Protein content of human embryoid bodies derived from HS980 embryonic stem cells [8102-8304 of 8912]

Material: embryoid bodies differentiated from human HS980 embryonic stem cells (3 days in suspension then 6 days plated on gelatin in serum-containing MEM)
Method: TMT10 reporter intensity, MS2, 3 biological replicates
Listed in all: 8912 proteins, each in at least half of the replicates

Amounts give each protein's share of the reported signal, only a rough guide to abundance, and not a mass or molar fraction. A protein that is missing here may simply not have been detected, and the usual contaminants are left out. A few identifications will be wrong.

SAP30L (Histone deacetylase complex subunit SAP30L): 3.9 ppm; RUSF1 (RUS family member 1): 3.9 ppm; LCK (Tyrosine-protein kinase Lck): 3.9 ppm; ZBTB3 (Zinc finger and BTB domain-containing protein 3): 3.9 ppm; BORCS8 (BLOC-1-related complex subunit 8): 3.9 ppm; KCTD18 (BTB/POZ domain-containing protein KCTD18): 3.9 ppm; ZNF268 (Zinc finger protein 268): 3.9 ppm; SRSF8 (Serine/arginine-rich splicing factor 8): 3.9 ppm; NTAQ1 (Protein N-terminal glutamine amidohydrolase): 3.9 ppm; TENT2 (Poly(A) RNA polymerase GLD2): 3.9 ppm; SORCS2 (VPS10 domain-containing receptor SorCS2): 3.9 ppm; SEMA3C (Semaphorin-3C): 3.9 ppm; TMEM127 (Transmembrane protein 127): 3.9 ppm; DCBLD1 (Discoidin, CUB and LCCL domain-containing protein 1): 3.9 ppm.
MLX (Max-like protein X): 3.9 ppm; DAPK2 (Death-associated protein kinase 2): 3.9 ppm; MCF2L (Guanine nucleotide exchange factor DBS): 3.9 ppm; CEP83 (Centrosomal protein of 83 kDa): 3.9 ppm; RSAD1 (Radical S-adenosyl methionine domain-containing protein 1, mitochondrial): 3.8 ppm; PSMG3 (Proteasome assembly chaperone 3): 3.8 ppm; CNTNAP3/CNTNAP3B (Contactin-associated protein-like 3): 3.8 ppm; MFSD12 (Major facilitator superfamily domain-containing protein 12): 3.8 ppm; ZNF670 (Zinc finger protein 670): 3.8 ppm; NFATC3 (Nuclear factor of activated T-cells, cytoplasmic 3): 3.8 ppm; EFEMP2 (EGF-containing fibulin-like extracellular matrix protein 2): 3.8 ppm; CAPN15 (Calpain-15): 3.8 ppm; MMAA (Methylmalonic aciduria type A protein, mitochondrial): 3.8 ppm; SLCO4C1 (Solute carrier organic anion transporter family member 4C1): 3.8 ppm.
RGS19 (Regulator of G-protein signaling 19): 3.8 ppm; USF1 (Upstream stimulatory factor 1): 3.8 ppm; DMWD (Dystrophia myotonica WD repeat-containing protein): 3.8 ppm; LARGE2 (Xylosyl- and glucuronyltransferase LARGE2): 3.8 ppm; CYP2U1 (Cytochrome P450 2U1): 3.8 ppm; LBH (Protein LBH): 3.8 ppm; PLPPR3 (Phospholipid phosphatase-related protein type 3): 3.8 ppm; S100PBP (S100P-binding protein): 3.8 ppm; EPC1 (Enhancer of polycomb homolog 1): 3.8 ppm; DHRS3 (Short-chain dehydrogenase/reductase 3): 3.8 ppm; DCLK2 (Serine/threonine-protein kinase DCLK2): 3.7 ppm; C15orf39 (Uncharacterized protein C15orf39): 3.7 ppm; MED21 (Mediator of RNA polymerase II transcription subunit 21): 3.7 ppm; CTDSP1 (Carboxy-terminal domain RNA polymerase II polypeptide A small phosphatase 1): 3.7 ppm.
HAAO (3-hydroxyanthranilate 3,4-dioxygenase): 3.7 ppm; ENTR1 (Endosome-associated-trafficking regulator 1): 3.7 ppm; STK36 (Serine/threonine-protein kinase 36): 3.7 ppm; RIMS2 (Regulating synaptic membrane exocytosis 2): 3.7 ppm; PRDM11 (PR domain-containing protein 11): 3.7 ppm; TNFRSF10D (Tumor necrosis factor receptor superfamily member 10D): 3.7 ppm; MFHAS1 (Malignant fibrous histiocytoma-amplified sequence 1): 3.7 ppm; FANCL (E3 ubiquitin-protein ligase FANCL): 3.7 ppm; FAM8A1 (Protein FAM8A1): 3.7 ppm; ZCCHC24 (Zinc finger CCHC domain-containing protein 24): 3.7 ppm; ABHD2 (Monoacylglycerol lipase ABHD2): 3.6 ppm; HCFC2 (Host cell factor 2): 3.6 ppm; B4GAT1 (Beta-1,4-glucuronyltransferase 1): 3.6 ppm; DCAF12L1 (DDB1- and CUL4-associated factor 12-like protein 1): 3.6 ppm.
YDJC (Carbohydrate deacetylase): 3.6 ppm; UBE2J2 (Ubiquitin-conjugating enzyme E2 J2): 3.6 ppm; ACOT11 (Acyl-coenzyme A thioesterase 11): 3.6 ppm; NACC2 (Nucleus accumbens-associated protein 2): 3.6 ppm; RLIM (E3 ubiquitin-protein ligase RLIM): 3.6 ppm; PUS10 (tRNA pseudouridine synthase Pus10): 3.6 ppm; SUSD2 (Sushi domain-containing protein 2): 3.6 ppm; RFX7 (DNA-binding protein RFX7): 3.6 ppm; PSEN2 (Presenilin-2): 3.6 ppm; TUBE1 (Tubulin epsilon chain): 3.6 ppm; PGAP1 (GPI inositol-deacylase): 3.6 ppm; NSUN4 (5-cytosine rRNA methyltransferase NSUN4): 3.6 ppm; PHETA2 (Sesquipedalian-2): 3.6 ppm; CEP152 (Centrosomal protein of 152 kDa): 3.6 ppm.
DOCK2 (Dedicator of cytokinesis protein 2): 3.6 ppm; SEC61A2 (Protein transport protein Sec61 subunit alpha isoform 2): 3.6 ppm; ZNF511 (Zinc finger protein 511): 3.6 ppm; TADA2B (Transcriptional adapter 2-beta): 3.5 ppm; DENND2C (DENN domain-containing protein 2C): 3.5 ppm; FBXO46 (F-box only protein 46): 3.5 ppm; RCBTB2 (RCC1 and BTB domain-containing protein 2): 3.5 ppm; NEDD9 (Enhancer of filamentation 1): 3.5 ppm; TMEM208 (Transmembrane protein 208): 3.5 ppm; ZBTB48 (Zinc finger and BTB domain-containing protein 48): 3.5 ppm; RPP25 (Ribonuclease P protein subunit p25): 3.5 ppm; GZF1 (GDNF-inducible zinc finger protein 1): 3.5 ppm; PARD6G (Partitioning defective 6 homolog gamma): 3.5 ppm; BANP (Protein BANP): 3.5 ppm.
TRMT44 (Probable tRNA (uracil-O(2)-)-methyltransferase): 3.5 ppm; RGS12 (Regulator of G-protein signaling 12): 3.5 ppm; FBXO44 (F-box only protein 44): 3.5 ppm; SLC17A5 (Sialin): 3.5 ppm; SLC26A11 (Sodium-independent sulfate anion transporter): 3.5 ppm; DCX (Neuronal migration protein doublecortin): 3.5 ppm; PIGL (N-acetylglucosaminyl-phosphatidylinositol de-N-acetylase): 3.5 ppm; NGEF (Ephexin-1): 3.5 ppm; TMLHE (Trimethyllysine dioxygenase, mitochondrial): 3.5 ppm; ACOX2 (Peroxisomal acyl-coenzyme A oxidase 2): 3.5 ppm; PPP1R15B (Protein phosphatase 1 regulatory subunit 15B): 3.5 ppm; EEIG1 (Early estrogen-induced gene 1 protein): 3.4 ppm; GAS2L3 (GAS2-like protein 3): 3.4 ppm; FBXO4 (F-box only protein 4): 3.4 ppm.
CYTH1 (Cytohesin-1): 3.4 ppm; THUMPD2 (U6 snRNA (guanine-N(2))-methyltransferase THUMPD2): 3.4 ppm; NPR2 (Atrial natriuretic peptide receptor 2): 3.4 ppm; PTPN18 (Tyrosine-protein phosphatase non-receptor type 18): 3.4 ppm; RTEL1 (Regulator of telomere elongation helicase 1): 3.4 ppm; CMC4 (Cx9C motif-containing protein 4): 3.4 ppm; CHST6/CHST5 (Carbohydrate sulfotransferase 6): 3.4 ppm; ADGRG6 (Adhesion G-protein coupled receptor G6): 3.4 ppm; RAB38 (Ras-related protein Rab-38): 3.4 ppm; AXIN1 (Axin-1): 3.4 ppm; ANKRD13C (Ankyrin repeat domain-containing protein 13C): 3.4 ppm; TMEM39A (Transmembrane protein 39A): 3.4 ppm; KIZ (Centrosomal protein kizuna): 3.4 ppm; PDE6B (Rod cGMP-specific 3',5'-cyclic phosphodiesterase subunit beta): 3.4 ppm.
KIAA1549 (UPF0606 protein KIAA1549): 3.4 ppm; PNMA8B (Paraneoplastic antigen-like protein 8B): 3.4 ppm; PLA2G4A (Cytosolic phospholipase A2): 3.4 ppm; COA4 (Cytochrome c oxidase assembly factor 4 homolog, mitochondrial): 3.4 ppm; MGARP (Protein MGARP): 3.4 ppm; BRWD1 (Bromodomain and WD repeat-containing protein 1): 3.4 ppm; PDZD2 (PDZ domain-containing protein 2): 3.4 ppm; GLMP (Glycosylated lysosomal membrane protein): 3.4 ppm; SLC25A44 (Solute carrier family 25 member 44): 3.4 ppm; ARHGEF28 (Rho guanine nucleotide exchange factor 28): 3.4 ppm; SLF2 (SMC5-SMC6 complex localization factor protein 2): 3.4 ppm; CPTP (Ceramide-1-phosphate transfer protein): 3.4 ppm; STEAP2 (Metalloreductase STEAP2): 3.4 ppm; GPSM2 (G-protein-signaling modulator 2): 3.4 ppm.
TMEM132E (Transmembrane protein 132E): 3.4 ppm; R3HDM2 (R3H domain-containing protein 2): 3.3 ppm; TIMM10B (Mitochondrial import inner membrane translocase subunit Tim10 B): 3.3 ppm; PIGX (GPI alpha-1,4-mannosyltransferase I, stabilizing subunit): 3.3 ppm; ADGRA3 (Adhesion G protein-coupled receptor A3): 3.3 ppm; ANGPT1 (Angiopoietin-1): 3.3 ppm; PMAIP1 (Phorbol-12-myristate-13-acetate-induced protein 1): 3.3 ppm; EIF5A2 (Eukaryotic translation initiation factor 5A-2): 3.3 ppm; RBFA (Putative ribosome-binding factor A, mitochondrial): 3.3 ppm; ZBTB12 (Zinc finger and BTB domain-containing protein 12): 3.3 ppm; ZDHHC2 (Palmitoyltransferase ZDHHC2): 3.3 ppm; PRPF40B (Pre-mRNA-processing factor 40 homolog B): 3.3 ppm; MTFR1L (Mitochondrial fission regulator 1-like): 3.3 ppm; GPR180 (Integral membrane protein GPR180): 3.3 ppm.
SHB (SH2 domain-containing adapter protein B): 3.3 ppm; BCL7B (B-cell CLL/lymphoma 7 protein family member B): 3.3 ppm; JADE2 (E3 ubiquitin-protein ligase Jade-2): 3.3 ppm; CRB2 (Protein crumbs homolog 2): 3.3 ppm; DERL2 (Derlin-2): 3.3 ppm; SMIM1 (Small integral membrane protein 1): 3.3 ppm; SIRT6 (NAD-dependent protein deacylase sirtuin-6): 3.3 ppm; SIK2 (Serine/threonine-protein kinase SIK2): 3.3 ppm; KCNN2 (Small conductance calcium-activated potassium channel protein 2): 3.2 ppm; GALNT4 (Polypeptide N-acetylgalactosaminyltransferase 4): 3.2 ppm; NPHP4 (Nephrocystin-4): 3.2 ppm; ESCO1 (N-acetyltransferase ESCO1): 3.2 ppm; MAPDA (N6-Methyl-AMP deaminase): 3.2 ppm; DEF8 (Differentially expressed in FDCP 8 homolog): 3.2 ppm.
FANCE (Fanconi anemia group E protein): 3.2 ppm; SPIRE1 (Protein spire homolog 1): 3.2 ppm; ZNF286B: 3.2 ppm; METAP1D (Methionine aminopeptidase 1D, mitochondrial): 3.2 ppm; ZNF460 (Zinc finger protein 460): 3.2 ppm; MCOLN1 (Mucolipin-1): 3.2 ppm; SYT11 (Synaptotagmin-11): 3.2 ppm; TCEA2 (Transcription elongation factor A protein 2): 3.2 ppm; RASGRF2 (Ras-specific guanine nucleotide-releasing factor 2): 3.2 ppm; TEDC1 (Tubulin epsilon and delta complex protein 1): 3.2 ppm; PROS1 (Vitamin K-dependent protein S): 3.2 ppm; IP6K2 (Inositol hexakisphosphate kinase 2): 3.2 ppm; ZSWIM7 (Zinc finger SWIM domain-containing protein 7): 3.2 ppm; MSANTD2 (Myb/SANT-like DNA-binding domain-containing protein 2): 3.2 ppm.
CCP110 (Centriolar coiled-coil protein of 110 kDa): 3.2 ppm; ARPIN (Arpin): 3.2 ppm; HSF2 (Heat shock factor protein 2): 3.2 ppm; KIAA1586 (E3 SUMO-protein ligase KIAA1586): 3.2 ppm; LRRC45 (Leucine-rich repeat-containing protein 45): 3.2 ppm; BIRC5 (Baculoviral IAP repeat-containing protein 5): 3.2 ppm; MEX3C (RNA-binding E3 ubiquitin-protein ligase MEX3C): 3.2 ppm; RNF8 (E3 ubiquitin-protein ligase RNF8): 3.2 ppm; METTL6 (tRNA N(3)-cytidine methyltransferase METTL6): 3.1 ppm; CYP4F22 (Ultra-long-chain fatty acid omega-hydroxylase): 3.1 ppm; ZFX/ZFY (Zinc finger X-chromosomal protein): 3.1 ppm; CD40 (Tumor necrosis factor receptor superfamily member 5): 3.1 ppm; COA5 (Cytochrome c oxidase assembly factor 5): 3.1 ppm; CCNI (Cyclin-I): 3.1 ppm.
TEDC2 (Tubulin epsilon and delta complex protein 2): 3.1 ppm; DENND4A (C-myc promoter-binding protein): 3.1 ppm; PCDHGB4 (Protocadherin gamma-B4): 3.1 ppm; SNRK (SNF-related serine/threonine-protein kinase): 3.1 ppm; MID2 (Probable E3 ubiquitin-protein ligase MID2): 3.1 ppm; ZNF35 (Zinc finger protein 35): 3.1 ppm; RCE1 (CAAX prenyl protease 2): 3.1 ppm; GCAT (2-amino-3-ketobutyrate coenzyme A ligase, mitochondrial): 3.1 ppm; DNAJC18 (DnaJ homolog subfamily C member 18): 3.1 ppm; SPATA20 (Spermatogenesis-associated protein 20): 3.1 ppm; HJURP (Holliday junction recognition protein): 3.1 ppm; RAB33B (Ras-related protein Rab-33B): 3.1 ppm; ZMYND11 (Zinc finger MYND domain-containing protein 11): 3.1 ppm; RAB40C/RAB40B (Ras-related protein Rab-40C): 3.1 ppm.
OSGEPL1 (tRNA N6-adenosine threonylcarbamoyltransferase, mitochondrial): 3.1 ppm; EDARADD (Ectodysplasin-A receptor-associated adapter protein): 3.1 ppm; RNFT2 (E3 ubiquitin-protein ligase RNFT2): 3.1 ppm; GAS1 (Growth arrest-specific protein 1): 3.1 ppm; PPCDC (Phosphopantothenoylcysteine decarboxylase): 3 ppm; TBC1D14 (TBC1 domain family member 14): 3 ppm; FCGRT (IgG receptor FcRn large subunit p51): 3 ppm.